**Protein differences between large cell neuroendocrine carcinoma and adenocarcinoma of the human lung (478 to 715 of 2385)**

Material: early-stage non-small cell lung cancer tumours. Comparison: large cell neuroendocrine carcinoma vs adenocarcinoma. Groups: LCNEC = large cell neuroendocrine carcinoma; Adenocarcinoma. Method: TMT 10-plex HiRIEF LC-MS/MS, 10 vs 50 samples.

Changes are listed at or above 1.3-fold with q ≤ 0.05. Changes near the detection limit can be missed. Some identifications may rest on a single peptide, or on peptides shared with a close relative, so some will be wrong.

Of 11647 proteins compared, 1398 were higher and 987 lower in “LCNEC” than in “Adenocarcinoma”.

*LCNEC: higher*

| Gene name | Accession | Name | Fold | Same direction in |
| --- | --- | --- | --- | --- |
| MYEF2 | ENSP00000267836.6 | myelin expression factor 2 | 2.2x | 10/10 |
| SMC4 | Q9NTJ3 | Structural maintenance of chromosomes protein 4 | 2.2x | 10/10 |
| PHF10 | Q8WUB8 | PHD finger protein 10 | 2.2x | 10/10 |
| NOS1 | ENSP00000339862.4 | nitric oxide synthase 1 | 2.2x | 5/7 |
| CASP8AP2 | ENSP00000478179.1 | caspase 8 associated protein 2 | 2.2x | 10/10 |
| GMNN | ENSP00000367293.2 | geminin, DNA replication inhibitor | 2.1x | 10/10 |
| ESCO2 | Q56NI9 | N-acetyltransferase ESCO2 | 2.1x | 10/10 |
| PHGDH | ENSP00000492994.1 | phosphoglycerate dehydrogenase | 2.1x | 9/10 |
| HASPIN | Q8TF76 | Serine/threonine-protein kinase haspin | 2.1x | 9/10 |
| CENPM | Q9NSP4 | Centromere protein M | 2.1x | 10/10 |
| SP6 | Q3SY56 | Transcription factor Sp6 | 2.1x | 7/9 |
| BEND3 | Q5T5X7 | BEN domain-containing protein 3 | 2.1x | 10/10 |
| CHN1 | P15882 | N-chimaerin | 2.1x | 10/10 |
| PRC1 | O43663 | Protein regulator of cytokinesis 1 | 2.1x | 10/10 |
| DTL | ENSP00000443870.1 | denticleless E3 ubiquitin protein ligase homolog | 2.1x | 10/10 |
| TENT4A | Q5XG87 | Terminal nucleotidyltransferase 4A | 2.1x | 8/8 |
| WNK2 | ENSP00000378860.2 | WNK lysine deficient protein kinase 2 | 2.1x | 9/10 |
| UBE2S | Q16763 | Ubiquitin-conjugating enzyme E2 S | 2.1x | 10/10 |
| CENPQ | Q7L2Z9 | Centromere protein Q | 2.1x | 8/8 |
| TTLL5 | Q6EMB2 | Tubulin polyglutamylase TTLL5 | 2.1x | 6/6 |
| TOP3A | Q13472 | DNA topoisomerase 3-alpha | 2.1x | 10/10 |
| CASZ1 | Q86V15 | Zinc finger protein castor homolog 1 | 2.1x | 9/10 |
| ZRANB3 | Q5FWF4 | DNA annealing helicase and endonuclease ZRANB3 | 2.1x | 8/9 |
| PBK | Q96KB5 | Lymphokine-activated killer T-cell-originated protein kinase | 2.1x | 10/10 |
| CBX5 | P45973 | Chromobox protein homolog 5 | 2.1x | 9/10 |
| WDHD1 | O75717 | WD repeat and HMG-box DNA-binding protein 1 | 2.1x | 9/10 |
| SPC25 | Q9HBM1 | Kinetochore protein Spc25 | 2.1x | 10/10 |
| FANCA | O15360 | Fanconi anemia group A protein | 2.1x | 8/8 |
| MMS22L | ENSP00000358254.2 | MMS22 like, DNA repair protein | 2.1x | 10/10 |
| MTF2 | Q9Y483 | Metal-response element-binding transcription factor 2 | 2.1x | 10/10 |
| EYA3 | Q99504 | Protein phosphatase EYA3 | 2.1x | 10/10 |
| KIF11 | P52732 | Kinesin-like protein KIF11 | 2.1x | 10/10 |
| TOX3 | O15405 | TOX high mobility group box family member 3 | 2.1x | 6/7 |
| NOVA1 | P51513 | RNA-binding protein Nova-1 | 2.1x | 8/9 |
| CHGA | P10645 | Chromogranin-A | 2.1x | 8/9 |
| PRR11 | Q96HE9 | Proline-rich protein 11 | 2.1x | 5/5 |
| ZBTB7C | A1YPR0 | Zinc finger and BTB domain-containing protein 7C | 2.1x | 6/6 |
| PINLYP | A6NC86 | phospholipase A2 inhibitor and Ly6/PLAUR domain-containing protein | 2.1x | 6/6 |
| CENPH | ENSP00000426014.1 | centromere protein H | 2.1x | 10/10 |
| CALHM6 | Q5R3K3 | Calcium homeostasis modulator protein 6 | 2.1x | 8/10 |
| MND1 | Q9BWT6 | Meiotic nuclear division protein 1 homolog | 2.1x | 10/10 |
| DNMT1 | P26358 | DNA (cytosine-5)-methyltransferase 1 | 2.1x | 10/10 |
| PLK1 | P53350 | Serine/threonine-protein kinase PLK1 | 2.1x | 10/10 |
| ATF3 | P18847 | Cyclic AMP-dependent transcription factor ATF-3 | 2.1x | 10/10 |
| MCM9 | Q9NXL9 | DNA helicase MCM9 | 2.1x | 7/7 |
| CENPP | Q6IPU0 | Centromere protein P | 2x | 7/8 |
| CCNB2 | O95067 | G2/mitotic-specific cyclin-B2 | 2x | 10/10 |
| KIF5A | Q12840 | Kinesin heavy chain isoform 5A | 2x | 5/5 |
| TBPL1 | P62380 | TATA box-binding protein-like 1 | 2x | 10/10 |
| LEO1 | Q8WVC0 | RNA polymerase-associated protein LEO1 | 2x | 10/10 |
| FAM221A | A4D161 | Protein FAM221A | 2x | 6/6 |
| ZBTB39 | O15060 | Zinc finger and BTB domain-containing protein 39 | 2x | 6/6 |
| NCAPH2 | ENSP00000379053.3 | non-SMC condensin II complex subunit H2 | 2x | 10/10 |
| FANCG | O15287 | Fanconi anemia group G protein | 2x | 8/10 |
| DNAJC6 | O75061 | Auxilin | 2x | 8/10 |
| PTMS | ENSP00000442325.1 | parathymosin | 2x | 6/6 |
| TRIP13 | Q15645 | Pachytene checkpoint protein 2 homolog | 2x | 10/10 |
| RAD51AP1 | Q96B01 | RAD51-associated protein 1 | 2x | 10/10 |
| RIF1 | Q5UIP0 | Telomere-associated protein RIF1 | 2x | 10/10 |
| NR0B1 | P51843 | Nuclear receptor subfamily 0 group B member 1 | 2x | 6/7 |
| BCL2 | P10415 | Apoptosis regulator Bcl-2 | 2x | 10/10 |
| RPRD1A | Q96P16 | Regulation of nuclear pre-mRNA domain-containing protein 1A | 2x | 10/10 |
| APEX2 | Q9UBZ4 | DNA-(apurinic or apyrimidinic site) endonuclease 2 | 2x | 10/10 |
| USP1 | O94782 | Ubiquitin carboxyl-terminal hydrolase 1 | 2x | 10/10 |
| CCNB1 | P14635 | G2/mitotic-specific cyclin-B1 | 2x | 9/10 |
| AURKA | O14965 | Aurora kinase A | 2x | 10/10 |
| WHR1 | P49842 | Winged helix repair factor 1 | 2x | 10/10 |
| FBXO5 | Q9UKT4 | F-box only protein 5 | 2x | 7/7 |
| ZNF532 | Q9HCE3 | Zinc finger protein 532 | 2x | 10/10 |
| MDC1 | Q14676 | Mediator of DNA damage checkpoint protein 1 | 2x | 10/10 |
| LRATD1 | Q96KN4 | Protein LRATD1 | 2x | 10/10 |
| NELL1 | Q92832 | Protein kinase C-binding protein NELL1 | 2x | 7/10 |
| CIP2A | Q8TCG1 | Protein CIP2A | 2x | 10/10 |
| OGDHL | Q9ULD0 | 2-oxoglutarate dehydrogenase-like, mitochondrial | 2x | 7/10 |
| STIL | ENSP00000337367.6 | STIL, centriolar assembly protein | 2x | 8/8 |
| ORC6 | Q9Y5N6 | Origin recognition complex subunit 6 | 2x | 9/9 |
| ZBED5 | Q49AG3 | Zinc finger BED domain-containing protein 5 | 2x | 10/10 |
| CHD3 | ENSP00000395252.1 | chromodomain helicase DNA binding protein 3 | 2x | 5/5 |
| EXO1 | Q9UQ84 | Exonuclease 1 | 2x | 9/9 |
| APOBEC3B | Q9UH17 | DNA dC->dU-editing enzyme APOBEC-3B | 2x | 9/10 |
| RRM1 | P23921 | Ribonucleoside-diphosphate reductase large subunit | 2x | 10/10 |
| FRAS1 | Q86XX4 | Extracellular matrix organizing protein FRAS1 | 2x | 9/10 |
| ATXN7L2 | Q5T6C5 | Ataxin-7-like protein 2 | 2x | 8/8 |
| HDAC2 | Q92769 | Histone deacetylase 2 | 2x | 10/10 |
| PIAS2 | O75928 | E3 SUMO-protein ligase PIAS2 | 2x | 10/10 |
| NAF1 | Q96HR8 | H/ACA ribonucleoprotein complex non-core subunit NAF1 | 2x | 6/7 |
| SPINDOC | Q9BUA3 | Spindlin interactor and repressor of chromatin-binding protein | 2x | 10/10 |
| ZNF219 | Q9P2Y4 | Zinc finger protein 219 | 2x | 10/10 |
| GAS2L3 | ENSP00000442406.1 | growth arrest specific 2 like 3 | 2x | 8/8 |
| REV3L | O60673 | DNA polymerase zeta catalytic subunit | 2x | 5/5 |
| BRIP1 | Q9BX63 | Fanconi anemia group J protein | 2x | 10/10 |
| CTNNA2 | P26232 | Catenin alpha-2 | 2x | 7/9 |
| RNF138 | Q8WVD3 | E3 ubiquitin-protein ligase RNF138 | 2x | 10/10 |
| CPE | P16870 | Carboxypeptidase E | 1.9x | 7/10 |
| MIS18BP1 | Q6P0N0 | Mis18-binding protein 1 | 1.9x | 9/10 |
| BRI3BP | Q8WY22 | BRI3-binding protein | 1.9x | 10/10 |
| SHPRH | Q149N8 | E3 ubiquitin-protein ligase SHPRH | 1.9x | 10/10 |
| TOPBP1 | ENSP00000493612.1 | DNA topoisomerase II binding protein 1 | 1.9x | 10/10 |
| CHN2 | P52757 | Beta-chimaerin | 1.9x | 9/10 |
| SUZ12 | Q15022 | Polycomb protein SUZ12 | 1.9x | 10/10 |
| GIPC2 | Q8TF65 | PDZ domain-containing protein GIPC2 | 1.9x | 7/10 |
| INCENP | Q9NQS7 | Inner centromere protein | 1.9x | 10/10 |
| GNAO1 | P09471 | Guanine nucleotide-binding protein G(o) subunit alpha | 1.9x | 7/10 |
| TDG | ENSP00000266775.9 | thymine DNA glycosylase | 1.9x | 10/10 |
| EFCAB11 | Q9BUY7 | EF-hand calcium-binding domain-containing protein 11 | 1.9x | 5/5 |
| FADS1 | ENSP00000322229.9 | fatty acid desaturase 1 | 1.9x | 10/10 |
| DPYSL4 | O14531 | Dihydropyrimidinase-related protein 4 | 1.9x | 7/10 |
| L3MBTL4 | ENSP00000318543.7 | L3MBTL4, histone methyl-lysine binding protein | 1.9x | 8/10 |
| SPC24 | ENSP00000465167.1 | SPC24, NDC80 kinetochore complex component | 1.9x | 10/10 |
| KNL1 | Q8NG31 | Outer kinetochore KNL1 complex subunit KNL1 | 1.9x | 9/10 |
| ZNF768 | Q9H5H4 | Zinc finger protein 768 | 1.9x | 9/10 |
| IGFBP2 | P18065 | Insulin-like growth factor-binding protein 2 | 1.9x | 9/10 |
| CDC45 | O75419 | Cell division control protein 45 homolog | 1.9x | 10/10 |
| ZNF428 | Q96B54 | Zinc finger protein 428 | 1.9x | 10/10 |
| USP22 | Q9UPT9 | Ubiquitin carboxyl-terminal hydrolase 22 | 1.9x | 10/10 |
| BUB1 | O43683 | Mitotic checkpoint serine/threonine-protein kinase BUB1 | 1.9x | 9/10 |
| ZNF516 | Q92618 | Zinc finger protein 516 | 1.9x | 10/10 |
| KNTC1 | P50748 | Kinetochore-associated protein 1 | 1.9x | 10/10 |
| RAD54L | Q92698 | DNA repair and recombination protein RAD54-like | 1.9x | 5/5 |

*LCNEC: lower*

| Gene name | Accession | Description | Fold | Same direction in |
| --- | --- | --- | --- | --- |
| FUCA1 | P04066 | Tissue alpha-L-fucosidase | 1.6x | 10/10 |
| FAT4 | ENSP00000377862.3 | FAT atypical cadherin 4 | 1.6x | 10/10 |
| PHLDA3 | Q9Y5J5 | Pleckstrin homology-like domain family A member 3 | 1.6x | 10/10 |
| ACSM3 | ENSP00000456767.1 | acyl-CoA synthetase medium chain family member 3 | 1.6x | 8/10 |
| CHCHD5 | Q9BSY4 | Coiled-coil-helix-coiled-coil-helix domain-containing protein 5 | 1.6x | 9/10 |
| FILIP1 | Q7Z7B0 | Filamin-A-interacting protein 1 | 1.6x | 9/10 |
| SQOR | Q9Y6N5 | Sulfide:quinone oxidoreductase, mitochondrial | 1.6x | 9/10 |
| MPP7 | Q5T2T1 | MAGUK p55 subfamily member 7 | 1.6x | 10/10 |
| CRACR2B | Q8N4Y2 | EF-hand calcium-binding domain-containing protein 4A | 1.6x | 10/10 |
| TOR4A | Q9NXH8 | Torsin-4A | 1.6x | 9/10 |
| ACP6 | Q9NPH0 | Lysophosphatidic acid phosphatase type 6 | 1.6x | 10/10 |
| EMB | Q6PCB8 | Embigin | 1.6x | 10/10 |
| RBKS | Q9H477 | Ribokinase | 1.6x | 10/10 |
| HFE | Q30201 | Hereditary hemochromatosis protein | 1.6x | 9/10 |
| STBD1 | O95210 | Starch-binding domain-containing protein 1 | 1.6x | 10/10 |
| HPGDS | O60760 | Hematopoietic prostaglandin D synthase | 1.6x | 10/10 |
| KRT19 | P08727 | Keratin, type I cytoskeletal 19 | 1.6x | 9/10 |
| TACSTD2 | P09758 | Tumor-associated calcium signal transducer 2 | 1.6x | 10/10 |
| GSTT1 | P30711 | Glutathione S-transferase theta-1 | 1.6x | 9/10 |
| CRB3 | Q9BUF7 | Protein crumbs homolog 3 | 1.6x | 8/10 |
| PLEC | ENSP00000433982.1 | plectin | 1.6x | 10/10 |
| MUC15 | Q8N387 | Mucin-15 | 1.6x | 9/9 |
| CD63 | ENSP00000446752.1 | CD63 molecule | 1.6x | 9/10 |
| COL8A1 | P27658 | Collagen alpha-1(VIII) chain | 1.6x | 10/10 |
| ASPH | Q12797 | Aspartyl/asparaginyl beta-hydroxylase | 1.6x | 10/10 |
| PLAAT3 | P53816 | Phospholipase A and acyltransferase 3 | 1.6x | 10/10 |
| TJP3 | O95049 | Tight junction protein ZO-3 | 1.6x | 10/10 |
| PON2 | ENSP00000488378.1 | paraoxonase 2 | 1.6x | 10/10 |
| GRTP1 | Q5TC63 | Growth hormone-regulated TBC protein 1 | 1.6x | 9/10 |
| PTGR1 | Q14914 | Prostaglandin reductase 1 | 1.6x | 9/10 |
| SPTLC3 | Q9NUV7 | Serine palmitoyltransferase 3 | 1.6x | 10/10 |
| FAH | P16930 | Fumarylacetoacetase | 1.6x | 10/10 |
| CD46 | P15529 | Membrane cofactor protein | 1.6x | 10/10 |
| ABCC4 | ENSP00000366084.4 | ATP binding cassette subfamily C member 4 | 1.6x | 9/10 |
| PITPNM3 | Q9BZ71 | Membrane-associated phosphatidylinositol transfer protein 3 | 1.6x | 9/10 |
| TBC1D8B | Q0IIM8 | TBC1 domain family member 8B | 1.6x | 10/10 |
| AHCYL2 | Q96HN2 | Adenosylhomocysteinase 3 | 1.6x | 10/10 |
| KITLG | P21583 | Kit ligand | 1.6x | 10/10 |
| KDELR3 | O43731 | ER lumen protein-retaining receptor 3 | 1.6x | 10/10 |
| NOSTRIN | Q8IVI9 | Nostrin | 1.6x | 8/10 |
| ALDH3B1 | P43353 | Aldehyde dehydrogenase family 3 member B1 | 1.6x | 10/10 |
| PBXIP1 | Q96AQ6 | Pre-B-cell leukemia transcription factor-interacting protein 1 | 1.6x | 9/10 |
| FSTL3 | O95633 | Follistatin-related protein 3 | 1.6x | 6/7 |
| LAMP2 | P13473 | Lysosome-associated membrane glycoprotein 2 | 1.6x | 9/9 |
| ABHD17C | Q6PCB6 | Alpha/beta hydrolase domain-containing protein 17C | 1.6x | 10/10 |
| SEMA3B | Q13214 | Semaphorin-3B | 1.6x | 10/10 |
| PBLD | P30039 | Phenazine biosynthesis-like domain-containing protein | 1.6x | 10/10 |
| NME3 | Q13232 | Nucleoside diphosphate kinase 3 | 1.6x | 10/10 |
| KIAA0513 | O60268 | Uncharacterized protein KIAA0513 | 1.6x | 10/10 |
| MARCO | Q9UEW3 | Macrophage receptor MARCO | 1.6x | 10/10 |
| CSGALNACT1 | Q8TDX6 | Chondroitin sulfate N-acetylgalactosaminyltransferase 1 | 1.6x | 8/9 |
| DEPTOR | Q8TB45 | DEP domain-containing mTOR-interacting protein | 1.5x | 10/10 |
| CEACAM1 | P13688 | Cell adhesion molecule CEACAM1 | 1.5x | 10/10 |
| NDNF | Q8TB73 | Protein NDNF | 1.5x | 9/10 |
| PLCXD3 | ENSP00000333751.3 | phosphatidylinositol specific phospholipase C X domain containing 3 | 1.5x | 8/10 |
| AJUBA | Q96IF1 | LIM domain-containing protein ajuba | 1.5x | 10/10 |
| EPHX1 | P07099 | Epoxide hydrolase 1 | 1.5x | 9/10 |
| DPEP2 | Q9H4A9 | Dipeptidase 2 | 1.5x | 9/9 |
| UNC93B1 | Q9H1C4 | Protein unc-93 homolog B1 | 1.5x | 10/10 |
| ADGRF5 | Q8IZF2 | Adhesion G protein-coupled receptor F5 | 1.5x | 9/10 |
| GALNT3 | Q14435 | Polypeptide N-acetylgalactosaminyltransferase 3 | 1.5x | 8/10 |
| SLPI | P03973 | Antileukoproteinase | 1.5x | 9/10 |
| ARHGAP27 | ENSP00000482352.1 | Rho GTPase activating protein 27 | 1.5x | 10/10 |
| RHOF | Q9HBH0 | Rho-related GTP-binding protein RhoF | 1.5x | 9/10 |
| DPYD | Q12882 | Dihydropyrimidine dehydrogenase [NADP(+)] | 1.5x | 10/10 |
| SDCBP2 | Q9H190 | Syntenin-2 | 1.5x | 10/10 |
| SLC47A1 | Q96FL8 | Multidrug and toxin extrusion protein 1 | 1.5x | 10/10 |
| TC2N | Q8N9U0 | Tandem C2 domains nuclear protein | 1.5x | 8/10 |
| ACBD5 | Q5T8D3 | Acyl-CoA-binding domain-containing protein 5 | 1.5x | 10/10 |
| DPY19L1 | ENSP00000490722.1 | dpy-19 like C-mannosyltransferase 1 | 1.5x | 10/10 |
| EGFR | P00533 | Epidermal growth factor receptor | 1.5x | 10/10 |
| DENND2D | Q9H6A0 | DENN domain-containing protein 2D | 1.5x | 9/9 |
| RGCC | Q9H4X1 | Regulator of cell cycle RGCC | 1.5x | 9/10 |
| UPP1 | Q16831 | Uridine phosphorylase 1 | 1.5x | 10/10 |
| SRPX | P78539 | Sushi repeat-containing protein SRPX | 1.5x | 9/10 |
| CLEC5A | ENSP00000446890.2 | C-type lectin domain containing 5A | 1.5x | 10/10 |
| ITGA3 | P26006 | Integrin alpha-3 | 1.5x | 10/10 |
| CYB561 | ENSP00000464520.1 | cytochrome b561 | 1.5x | 10/10 |
| FZD5 | Q13467 | Frizzled-5 | 1.5x | 6/6 |
| GYG2 | O15488 | Glycogenin-2 | 1.5x | 9/10 |
| CYP2S1 | Q96SQ9 | Cytochrome P450 2S1 | 1.5x | 10/10 |
| TMBIM1 | ENSP00000410136.1 | transmembrane BAX inhibitor motif containing 1 | 1.5x | 10/10 |
| CHI3L1 | P36222 | Chitinase-3-like protein 1 | 1.5x | 8/10 |
| IGLV7-46 | A0A075B6I9 | Immunoglobulin lambda variable 7-46 | 1.5x | 6/6 |
| SOWAHB | A6NEL2 | Ankyrin repeat domain-containing protein SOWAHB | 1.5x | 9/10 |
| ASAH1 | ENSP00000427751.1 | N-acylsphingosine amidohydrolase 1 | 1.5x | 9/10 |
| PTGDS | P41222 | Prostaglandin-H2 D-isomerase | 1.5x | 10/10 |
| TKTL2 | Q9H0I9 | Transketolase-like protein 2 | 1.5x | 9/10 |
| GLS | O94925 | Glutaminase kidney isoform, mitochondrial | 1.5x | 9/10 |
| OPLAH | O14841 | 5-oxoprolinase | 1.5x | 9/10 |
| PDE4A | P27815 | 3',5'-cyclic-AMP phosphodiesterase 4A | 1.5x | 9/10 |
| ARSL | P51690 | Arylsulfatase L | 1.5x | 9/10 |
| UBL3 | O95164 | Ubiquitin-like protein 3 | 1.5x | 10/10 |
| SERINC5 | Q86VE9 | Serine incorporator 5 | 1.5x | 10/10 |
| ACHE | P22303 | Acetylcholinesterase | 1.5x | 9/10 |
| GGT1 | ENSP00000248923.4 | gamma-glutamyltransferase 1 | 1.5x | 9/10 |
| FYCO1 | Q9BQS8 | FYVE and coiled-coil domain-containing protein 1 | 1.5x | 10/10 |
| GPR108 | Q9NPR9 | Protein GPR108 | 1.5x | 9/10 |
| S100A13 | Q99584 | Protein S100-A13 | 1.5x | 9/10 |
| KCNK1 | O00180 | Potassium channel subfamily K member 1 | 1.5x | 9/10 |
| PROM2 | Q8N271 | Prominin-2 | 1.5x | 10/10 |
| BCL2L14 | Q9BZR8 | Apoptosis facilitator Bcl-2-like protein 14 | 1.5x | 7/8 |
| HSD17B11 | Q8NBQ5 | Estradiol 17-beta-dehydrogenase 11 | 1.5x | 10/10 |
| TMEM154 | ENSP00000482376.1 | transmembrane protein 154 | 1.5x | 10/10 |
| LYZ | P61626 | Lysozyme C | 1.5x | 8/10 |
| ST3GAL1 | ENSP00000414073.1 | ST3 beta-galactoside alpha-2,3-sialyltransferase 1 | 1.5x | 10/10 |
| MGLL | Q99685 | Monoglyceride lipase | 1.5x | 10/10 |
| RBMS2 | Q15434 | RNA-binding motif, single-stranded-interacting protein 2 | 1.5x | 10/10 |
| TASL | Q9HAI6 | TLR adapter interacting with SLC15A4 on the lysosome | 1.5x | 7/8 |
| CARD11 | Q9BXL7 | Caspase recruitment domain-containing protein 11 | 1.5x | 9/10 |
| PYGB | P11216 | Glycogen phosphorylase, brain form | 1.5x | 8/10 |
| TRPC6 | Q9Y210 | Short transient receptor potential channel 6 | 1.5x | 9/10 |
| EPHX3 | Q9H6B9 | Epoxide hydrolase 3 | 1.5x | 8/10 |
| PRDX5 | P30044 | Peroxiredoxin-5, mitochondrial | 1.5x | 10/10 |
| SQSTM1 | Q13501 | Sequestosome-1 | 1.5x | 10/10 |
| LGALS3 | P17931 | Galectin-3 | 1.5x | 10/10 |
| SLK | Q9H2G2 | STE20-like serine/threonine-protein kinase | 1.5x | 10/10 |
| NCAM2 | ENSP00000284894.8 | neural cell adhesion molecule 2 | 1.5x | 8/10 |
| CYTH3 | O43739 | Cytohesin-3 | 1.5x | 9/10 |